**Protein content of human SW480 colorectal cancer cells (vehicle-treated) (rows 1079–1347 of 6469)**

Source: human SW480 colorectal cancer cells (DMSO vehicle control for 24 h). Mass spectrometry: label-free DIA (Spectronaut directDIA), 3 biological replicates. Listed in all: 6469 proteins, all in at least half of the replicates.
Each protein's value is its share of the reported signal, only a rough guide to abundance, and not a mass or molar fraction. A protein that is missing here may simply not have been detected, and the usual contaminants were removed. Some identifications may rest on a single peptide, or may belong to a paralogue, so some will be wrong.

1079. MAT2B, Methionine adenosyltransferase 2 subunit beta | 0.014%
1080. RPS15, Small ribosomal subunit protein uS19 | 0.014%
1081. POLR2A, DNA-directed RNA polymerase subunit | 0.014%
1082. MAP1B, Microtubule-associated protein 1B | 0.014%
1083. CTNND1, Catenin delta-1 | 0.014%
1084. ATP6V1A, V-type proton ATPase catalytic subunit A | 0.014%
1085. CIRBP, Cold-inducible RNA-binding protein | 0.014%
1086. TLN2, Talin-2 | 0.014%
1087. SLC25A11, Mitochondrial 2-oxoglutarate/malate carrier protein | 0.014%
1088. SLC25A12, Electrogenic aspartate/glutamate antiporter SLC25A12, mitochondrial | 0.014%
1089. GMPPB, Mannose-1-phosphate guanylyltransferase catalytic subunit beta | 0.014%
1090. LIN28A, Protein lin-28 homolog A | 0.014%
1091. DYNC1LI1, Cytoplasmic dynein 1 light intermediate chain 1 | 0.014%
1092. SERPINB9, Serpin B9 | 0.014%
1093. OGA, Protein O-GlcNAcase | 0.014%
1094. GEMIN5, Gem-associated protein 5 | 0.014%
1095. SMARCA1, SWI/SNF-related matrix-associated actin-dependent regulator of chromatin subfamily A member 1 | 0.014%
1096. NEDD8-MDP1, NEDD8-MDP1 readthrough | 0.014%
1097. WDR18, WD repeat-containing protein 18 | 0.014%
1098. TOMM70, Mitochondrial import receptor subunit TOM70 | 0.014%
1099. RPL36AL, Ribosomal protein eL42-like | 0.014%
1100. KPNA4, Importin subunit alpha-3 | 0.014%
1101. COASY, Bifunctional coenzyme A synthase | 0.014%
1102. NUDT21, Cleavage and polyadenylation specificity factor subunit 5 | 0.014%
1103. RFC5, Replication factor C subunit 5 | 0.014%
1104. ELAC2, Zinc phosphodiesterase ELAC protein 2 | 0.014%
1105. OPA1, Dynamin-like GTPase OPA1, mitochondrial | 0.014%
1106. DUT, Deoxyuridine 5'-triphosphate nucleotidohydrolase, mitochondrial | 0.014%
1107. SAE1, SUMO-activating enzyme subunit 1 | 0.014%
1108. ATP5PB, ATP synthase peripheral stalk subunit b, mitochondrial | 0.014%
1109. OTUB1, Ubiquitin thioesterase OTUB1 | 0.014%
1110. COPE, Coatomer subunit epsilon | 0.013%
1111. RRBP1, Ribosome-binding protein 1 | 0.013%
1112. PTRH2, Peptidyl-tRNA hydrolase 2, mitochondrial | 0.013%
1113. COA3, Cytochrome c oxidase assembly factor 3 homolog, mitochondrial | 0.013%
1114. NAA50, N-alpha-acetyltransferase 50 | 0.013%
1115. ABCF2, ATP-binding cassette sub-family F member 2 | 0.013%
1116. PEBP1, Phosphatidylethanolamine-binding protein 1 | 0.013%
1117. KPNA2, Importin subunit alpha-1 | 0.013%
1118. L1RE1, LINE-1 retrotransposable element ORF1 protein | 0.013%
1119. FAM98B, Protein FAM98B | 0.013%
1120. LMAN1, Protein ERGIC-53 | 0.013%
1121. LUC7L, Putative RNA-binding protein Luc7-like 1 | 0.013%
1122. PTRHD1, Putative peptidyl-tRNA hydrolase PTRHD1 | 0.013%
1123. STARD4, StAR-related lipid transfer protein 4 | 0.013%
1124. PCMT1, Protein-L-isoaspartate(D-aspartate) O-methyltransferase | 0.013%
1125. PRAF2, PRA1 family protein 2 | 0.013%
1126. DTD1, D-aminoacyl-tRNA deacylase 1 | 0.013%
1127. NPC2, NPC intracellular cholesterol transporter 2 | 0.013%
1128. DBNL, Drebrin-like protein | 0.013%
1129. EIF2A, Eukaryotic translation initiation factor 2A | 0.013%
1130. PGM3, Phosphoacetylglucosamine mutase | 0.013%
1131. SNX6, Sorting nexin-6 | 0.013%
1132. TXLNG, Gamma-taxilin | 0.013%
1133. SRPRA, Signal recognition particle receptor subunit alpha | 0.013%
1134. NUP155, Nuclear pore complex protein Nup155 | 0.013%
1135. TMEM43, Transmembrane protein 43 | 0.013%
1136. GAR1, H/ACA ribonucleoprotein complex subunit 1 | 0.013%
1137. NDUFV1, NADH dehydrogenase [ubiquinone] flavoprotein 1, mitochondrial | 0.013%
1138. PRKAR2A, cAMP-dependent protein kinase type II-alpha regulatory subunit | 0.013%
1139. TRA2B, Transformer-2 protein homolog beta | 0.013%
1140. RNPEP, Aminopeptidase B | 0.013%
1141. NSUN2, RNA cytosine C(5)-methyltransferase NSUN2 | 0.013%
1142. EXOSC5, Exosome complex component RRP46 | 0.013%
1143. PPA2, Inorganic pyrophosphatase 2, mitochondrial | 0.013%
1144. PUS7, Pseudouridylate synthase 7 homolog | 0.013%
1145. EIF4A2, Eukaryotic initiation factor 4A-II | 0.013%
1146. YKT6, Synaptobrevin homolog YKT6 | 0.013%
1147. PAFAH1B3, Platelet-activating factor acetylhydrolase IB subunit alpha1 | 0.013%
1148. USP7, Ubiquitin carboxyl-terminal hydrolase 7 | 0.013%
1149. SRC, Proto-oncogene tyrosine-protein kinase Src | 0.013%
1150. SUPT6H, Transcription elongation factor SPT6 | 0.013%
1151. PFKM, ATP-dependent 6-phosphofructokinase, muscle type | 0.013%
1152. SHMT1, Serine hydroxymethyltransferase, cytosolic | 0.013%
1153. IGF2R, Cation-independent mannose-6-phosphate receptor | 0.013%
1154. NDUFA2, NADH dehydrogenase [ubiquinone] 1 alpha subcomplex subunit 2 | 0.013%
1155. QDPR, Dihydropteridine reductase | 0.013%
1156. PPP4C, Serine/threonine-protein phosphatase 4 catalytic subunit | 0.013%
1157. PFKP, ATP-dependent 6-phosphofructokinase, platelet type | 0.013%
1158. RPS24, Small ribosomal subunit protein eS24 | 0.013%
1159. IVD, Isovaleryl-CoA dehydrogenase, mitochondrial | 0.013%
1160. FAF2, FAS-associated factor 2 | 0.013%
1161. LAMC1, Laminin subunit gamma-1 | 0.013%
1162. RBM10, RNA-binding protein 10 | 0.013%
1163. CRYZ, Quinone oxidoreductase | 0.013%
1164. TK1, Thymidine kinase, cytosolic | 0.013%
1165. FILIP1L, Filamin A-interacting protein 1-like | 0.013%
1166. EPHA2, Ephrin type-A receptor 2 | 0.013%
1167. RBBP4, Histone-binding protein RBBP4 | 0.013%
1168. PNP, Purine nucleoside phosphorylase | 0.013%
1169. GNAI2, Guanine nucleotide-binding protein G(i) subunit alpha-2 | 0.013%
1170. DHX29, ATP-dependent RNA helicase DHX29 | 0.013%
1171. QARS1, Glutamine--tRNA ligase | 0.013%
1172. ZC3H15, Zinc finger CCCH domain-containing protein 15 | 0.013%
1173. ATXN2L, Ataxin-2-like protein | 0.013%
1174. GDA, Guanine deaminase | 0.013%
1175. DPM3, Dolichol-phosphate mannosyltransferase subunit 3 | 0.013%
1176. DLD, Dihydrolipoyl dehydrogenase, mitochondrial | 0.012%
1177. GPX1, Glutathione peroxidase 1 | 0.012%
1178. PIN1, Peptidyl-prolyl cis-trans isomerase NIMA-interacting 1 | 0.012%
1179. POLD1, DNA polymerase delta catalytic subunit | 0.012%
1180. PHF6, PHD finger protein 6 | 0.012%
1181. ACAD9, Complex I assembly factor ACAD9, mitochondrial | 0.012%
1182. MACF1, Microtubule-actin cross-linking factor 1, isoforms 1/2/3/4/5 | 0.012%
1183. COX6C, Cytochrome c oxidase subunit 6C | 0.012%
1184. MYO1B, Unconventional myosin-Ib | 0.012%
1185. EXOSC6, Exosome complex component MTR3 | 0.012%
1186. CDC5L, Cell division cycle 5-like protein | 0.012%
1187. ATP5MK, ATP synthase F(0) complex subunit k, mitochondrial | 0.012%
1188. NAGK, N-acetyl-D-glucosamine kinase | 0.012%
1189. GLRX, Glutaredoxin-1 | 0.012%
1190. IGF1R, Insulin-like growth factor 1 receptor | 0.012%
1191. SEC31A, Protein transport protein Sec31A | 0.012%
1192. KPNA3, Importin subunit alpha-4 | 0.012%
1193. UTP14A, U3 small nucleolar RNA-associated protein 14 homolog A | 0.012%
1194. MRPS22, Small ribosomal subunit protein mS22 | 0.012%
1195. SDAD1, Protein SDA1 homolog | 0.012%
1196. TNKS1BP1, 182 kDa tankyrase-1-binding protein | 0.012%
1197. VAMP8, Vesicle-associated membrane protein 8 | 0.012%
1198. CDK1, Cyclin-dependent kinase 1 | 0.012%
1199. PTPN11, Tyrosine-protein phosphatase non-receptor type 11 | 0.012%
1200. PLCG1, 1-phosphatidylinositol 4,5-bisphosphate phosphodiesterase gamma-1 | 0.012%
1201. RSL1D1, Ribosomal L1 domain-containing protein 1 | 0.012%
1202. ACACA, Acetyl-CoA carboxylase 1 | 0.012%
1203. NANS, N-acetylneuraminate-9-phosphate synthase | 0.012%
1204. RSU1, Ras suppressor protein 1 | 0.012%
1205. EIF3F, Eukaryotic translation initiation factor 3 subunit F | 0.012%
1206. TMED1, Transmembrane emp24 domain-containing protein 1 | 0.012%
1207. NCKAP1, Nck-associated protein 1 | 0.012%
1208. MAP1LC3B2/MAP1LC3B, Microtubule-associated protein 1 light chain 3 beta 2 | 0.012%
1209. UBLCP1, Ubiquitin-like domain-containing CTD phosphatase 1 | 0.012%
1210. ELOB, Elongin-B | 0.012%
1211. RAC1, Ras-related C3 botulinum toxin substrate 1 | 0.012%
1212. EPB41L1, Band 4.1-like protein 1 | 0.012%, found in 2 of 3
1213. SULT1A1, Sulfotransferase 1A1 | 0.012%
1214. H2AC4/H2AC25/H2AC6, Histone H2A type 1-B/E | 0.012%, found in 2 of 3
1215. PNN, Pinin | 0.012%
1216. EBP, 3-beta-hydroxysteroid-Delta(8),Delta(7)-isomerase | 0.012%
1217. ATP6V1G1, V-type proton ATPase subunit G 1 | 0.012%
1218. CTBP1, C-terminal-binding protein 1 | 0.012%
1219. NHP2, H/ACA ribonucleoprotein complex subunit 2 | 0.012%
1220. CPSF2, Cleavage and polyadenylation specificity factor subunit 2 | 0.012%
1221. MTDH, Protein LYRIC | 0.012%
1222. SRPK2, SRSF protein kinase 2 | 0.012%
1223. RPS21, Small ribosomal subunit protein eS21 | 0.012%
1224. CSNK2A2, Casein kinase II subunit alpha' | 0.012%
1225. RPA1, Replication protein A 70 kDa DNA-binding subunit | 0.012%
1226. SRP14, Signal recognition particle 14 kDa protein | 0.012%
1227. ARHGEF1, Rho guanine nucleotide exchange factor 1 | 0.012%
1228. SNX12, Sorting nexin-12 | 0.012%
1229. SON, Protein SON | 0.012%
1230. SEC61A2, Protein transport protein Sec61 subunit alpha isoform 2 | 0.012%
1231. B3GALNT2, UDP-GalNAc:beta-1,3-N-acetylgalactosaminyltransferase 2 | 0.012%
1232. OXSR1, Serine/threonine-protein kinase OSR1 | 0.012%
1233. CIAPIN1, Anamorsin | 0.012%
1234. PGP, Glycerol-3-phosphate phosphatase | 0.012%
1235. SNRPC, U1 small nuclear ribonucleoprotein C | 0.012%
1236. GDI1, Rab GDP dissociation inhibitor alpha | 0.012%
1237. PREB, Guanine nucleotide-exchange factor SEC12 | 0.012%
1238. CEMIP2, Cell surface hyaluronidase CEMIP2 | 0.012%
1239. NOMO2, BOS complex subunit NOMO2 | 0.012%
1240. OSTF1, Osteoclast-stimulating factor 1 | 0.012%
1241. COPS3, COP9 signalosome complex subunit 3 | 0.012%
1242. GPC1, Glypican-1 | 0.012%
1243. LCLAT1, Lysocardiolipin acyltransferase 1 | 0.012%
1244. HINT2, Adenosine 5'-monophosphoramidase HINT2 | 0.012%, found in 2 of 3
1245. ZRANB2, Zinc finger Ran-binding domain-containing protein 2 | 0.012%
1246. RHOA, Transforming protein RhoA | 0.012%
1247. MBOAT7, Membrane-bound acylglycerophosphatidylinositol O-acyltransferase MBOAT7 | 0.012%
1248. AIFM2, Ferroptosis suppressor protein 1 | 0.012%
1249. AFG3L2, Mitochondrial inner membrane m-AAA protease component AFG3L2 | 0.012%
1250. ZC3HAV1, Zinc finger CCCH-type antiviral protein 1 | 0.012%
1251. CYTH2, Cytohesin-2 | 0.012%
1252. ICAM1, Intercellular adhesion molecule 1 | 0.012%
1253. TMX2, Thioredoxin-related transmembrane protein 2 | 0.012%
1254. DDX41, Probable ATP-dependent RNA helicase DDX41 | 0.012%
1255. NDUFA5, NADH dehydrogenase [ubiquinone] 1 alpha subcomplex subunit 5 | 0.012%
1256. TOMM5, Mitochondrial import receptor subunit TOM5 homolog | 0.011%
1257. MRE11, Double-strand break repair protein MRE11 | 0.011%
1258. WFS1, Wolframin | 0.011%
1259. NCOA5, Nuclear receptor coactivator 5 | 0.011%
1260. EMC6, ER membrane protein complex subunit 6 | 0.011%
1261. DNAJC2, DnaJ homolog subfamily C member 2 | 0.011%
1262. EDC4, Enhancer of mRNA-decapping protein 4 | 0.011%
1263. IMUP, Immortalization up-regulated protein | 0.011%
1264. MAPRE3, Microtubule-associated protein RP/EB family member 3 | 0.011%
1265. PCK2, Phosphoenolpyruvate carboxykinase [GTP], mitochondrial | 0.011%
1266. SUCLA2, Succinate--CoA ligase [ADP-forming] subunit beta, mitochondrial | 0.011%
1267. SPATS2L, SPATS2-like protein | 0.011%
1268. SMNDC1, Survival of motor neuron-related-splicing factor 30 | 0.011%
1269. GFPT2, Glutamine--fructose-6-phosphate aminotransferase [isomerizing] 2 | 0.011%
1270. AACS, Acetoacetyl-CoA synthetase | 0.011%
1271. ARHGEF2, Rho guanine nucleotide exchange factor 2 | 0.011%
1272. GMDS, GDP-mannose 4,6 dehydratase | 0.011%
1273. G3BP2, Ras GTPase-activating protein-binding protein 2 | 0.011%
1274. PITPNB, Phosphatidylinositol transfer protein beta isoform | 0.011%
1275. HRAS, GTPase HRas | 0.011%
1276. GTF2F2, General transcription factor IIF subunit 2 | 0.011%
1277. RAD21, Double-strand-break repair protein rad21 homolog | 0.011%
1278. WDR12, Ribosome biogenesis protein WDR12 | 0.011%
1279. HPGD, 15-hydroxyprostaglandin dehydrogenase [NAD(+)] | 0.011%
1280. LAS1L, Ribosomal biogenesis protein LAS1L | 0.011%
1281. UQCRFS1, Cytochrome b-c1 complex subunit Rieske, mitochondrial | 0.011%
1282. RBM25, RNA-binding protein 25 | 0.011%
1283. EXOC3, Exocyst complex component 3 | 0.011%
1284. SORBS1, Sorbin and SH3 domain-containing protein 1 | 0.011%
1285. TOP2A, DNA topoisomerase 2-alpha | 0.011%
1286. MYG1, MYG1 exonuclease | 0.011%
1287. PFN2, Profilin-2 | 0.011%
1288. IGF2BP3, Insulin-like growth factor 2 mRNA-binding protein 3 | 0.011%
1289. BOP1, Ribosome biogenesis protein BOP1 | 0.011%
1290. ADD1, Alpha-adducin | 0.011%
1291. UBA3, NEDD8-activating enzyme E1 catalytic subunit | 0.011%
1292. CAPG, Macrophage-capping protein | 0.011%
1293. SNX5, Sorting nexin-5 | 0.011%
1294. PREX1, Phosphatidylinositol 3,4,5-trisphosphate-dependent Rac exchanger 1 protein | 0.011%
1295. NARS1, Asparagine--tRNA ligase, cytoplasmic | 0.011%
1296. PDP1, [Pyruvate dehydrogenase [acetyl-transferring]]-phosphatase 1, mitochondrial | 0.011%
1297. GRSF1, G-rich sequence factor 1 | 0.011%
1298. GSTK1, Glutathione S-transferase kappa 1 | 0.011%
1299. SMARCB1, SWI/SNF-related matrix-associated actin-dependent regulator of chromatin subfamily B member 1 | 0.011%
1300. TIMM44, Mitochondrial import inner membrane translocase subunit TIM44 | 0.011%
1301. GPKOW, G-patch domain and KOW motifs-containing protein | 0.011%
1302. KIF4A, Chromosome-associated kinesin KIF4A | 0.011%
1303. SENP2, Sentrin-specific protease 2 | 0.011%, found in 2 of 3
1304. SLC25A13, Electrogenic aspartate/glutamate antiporter SLC25A13, mitochondrial | 0.011%
1305. KRT20, Keratin, type I cytoskeletal 20 | 0.011%
1306. TIPRL, TIP41-like protein | 0.011%
1307. SEC23A, Protein transport protein Sec23A | 0.011%
1308. SEPTIN2, Septin-2 | 0.011%
1309. PPAT, Amidophosphoribosyltransferase | 0.011%
1310. RAP2B, Ras-related protein Rap-2b | 0.011%
1311. PRKAG1, 5'-AMP-activated protein kinase subunit gamma-1 | 0.011%
1312. SRPK1, SRSF protein kinase 1 | 0.011%
1313. STK24, Serine/threonine-protein kinase 24 | 0.011%
1314. NUDT4, Diphosphoinositol polyphosphate phosphohydrolase 2 | 0.011%
1315. DHX30, ATP-dependent RNA helicase DHX30 | 0.011%
1316. CD44, CD44 antigen | 0.011%
1317. ABCB7, Iron-sulfur clusters transporter ABCB7, mitochondrial | 0.011%
1318. NUP85, Nuclear pore complex protein Nup85 | 0.011%
1319. TRIP13, Pachytene checkpoint protein 2 homolog | 0.011%
1320. RPRD1B, Regulation of nuclear pre-mRNA domain-containing protein 1B | 0.011%
1321. GLS, Glutaminase kidney isoform, mitochondrial | 0.011%
1322. HINT1, Adenosine 5'-monophosphoramidase HINT1 | 0.011%
1323. MTCH2, Mitochondrial carrier homolog 2 | 0.011%
1324. OSBP, Oxysterol-binding protein 1 | 0.011%
1325. MPDU1, Mannose-P-dolichol utilization defect 1 protein | 0.011%
1326. SRP72, Signal recognition particle subunit SRP72 | 0.011%
1327. RDH11, Retinol dehydrogenase 11 | 0.011%
1328. MAPK1, Mitogen-activated protein kinase 1 | 0.011%
1329. NUP98, Nuclear pore complex protein Nup98-Nup96 | 0.011%
1330. FKBP9, Peptidyl-prolyl cis-trans isomerase FKBP9 | 0.011%
1331. KIF2A, Kinesin-like protein KIF2A | 0.011%
1332. STXBP1, Syntaxin-binding protein 1 | 0.011%
1333. ELOC, Elongin-C | 0.011%
1334. SLC7A1, High affinity cationic amino acid transporter 1 | 0.011%
1335. CLIC4, Chloride intracellular channel protein 4 | 0.011%
1336. AIMP1, Aminoacyl tRNA synthase complex-interacting multifunctional protein 1 | 0.011%
1337. AP1B1, AP-1 complex subunit beta-1 | 0.011%
1338. USP9Y, Ubiquitin carboxyl-terminal hydrolase 9Y | 0.011%
1339. PRRC2C, Protein PRRC2C | 0.01%
1340. ARL6IP1, ADP-ribosylation factor-like protein 6-interacting protein 1 | 0.01%
1341. IFITM1, Interferon-induced transmembrane protein 1 | 0.01%, found in 2 of 3
1342. EPHX1, Epoxide hydrolase 1 | 0.01%
1343. JPT2, Jupiter microtubule associated homolog 2 | 0.01%
1344. ATP6V1E1, V-type proton ATPase subunit E 1 | 0.01%
1345. HACD3, Very-long-chain (3R)-3-hydroxyacyl-CoA dehydratase 3 | 0.01%
1346. RAD50, DNA repair protein RAD50 | 0.01%
1347. CDC73, Parafibromin | 0.01%